# At3g57890 (TBCC domain-containing protein 1) in Arabidopsis thaliana

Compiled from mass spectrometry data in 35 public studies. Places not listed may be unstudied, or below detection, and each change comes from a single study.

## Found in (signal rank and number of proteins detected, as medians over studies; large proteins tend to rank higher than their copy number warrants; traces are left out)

• root | no. 1300 of 7100 (4 studies, 860 to 1800)
• dry seed | no. 860 of 2800 (1 study)
• seed | no. 1200 of 4600 (2 studies, 730 to 1800)
• rosette | no. 950 of 2500 (1 study)
• shoot | no. 1500 of 6000 (3 studies, 1200 to 2300)
• mature pollen | no. 1200 of 3700 (1 study)
• whole plant | no. 1500 of 4600 (5 studies, 900 to 2600)
• seedling | no. 1600 of 5000 (9 studies, middle half 1600 to 1800)
• leaf epidermis (Arabidopsis thaliana with Fusarium graminearum) | no. 1800 of 3600 (1 study)
• leaf epidermis | no. 1800 of 3700 (1 study)
• leaf | no. 1800 of 2800 (7 studies, 1100 to 1800)

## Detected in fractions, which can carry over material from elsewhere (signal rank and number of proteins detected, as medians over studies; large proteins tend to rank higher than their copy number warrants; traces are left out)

• cell suspension culture, soluble fraction | no. 500 of 6000 (1 study)
• seed, polysomes | no. 1300 of 6400 (1 study)
• seed, monosomes | no. 1600 of 6300 (1 study)

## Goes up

• simultaneous copper and iron deficiency vs control — rosette leaves of hydroponically grown Arabidopsis thaliana Col-0 plants — 1.6× (n=4)

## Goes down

• cold (5 °C, 7 days) in the dark vs 20 °C at standard light, both with dexamethasone — leaves of hydroponically grown Arabidopsis thaliana plants carrying dexamethasone-inducible Agrobacterium ipt (DEX:IPT) — 2.9×
• 48 h vs 26 h after imbibition — seeds of Arabidopsis thaliana Col-0 — 3.5× (n=3)
• imbibed (48 h) vs after-ripened seeds, monosomal fraction — seeds of Arabidopsis thaliana accession Cvi-0 — 1.9× (n=3)
• 96 h white light vs 0 h (etiolated) — whole seedlings of Arabidopsis thaliana Col-0 grown 3 days in the dark — 1.6× (n=3)

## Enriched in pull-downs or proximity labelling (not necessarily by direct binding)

• GFP-FREE1 pull-down vs GFP alone — anti-GFP pull-downs from Arabidopsis thaliana seedlings — quantified only in GFP-FREE1 (n=3)

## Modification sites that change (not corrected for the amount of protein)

• K330 ubiquitination (K-ε-GG) (AT3G57890): dexamethasone (10 µM, 6 h, VND7 induction) vs mock, in VND7-VP16-GR line — 10-day-old Arabidopsis thaliana seedlings — 1.6× lower (n=4)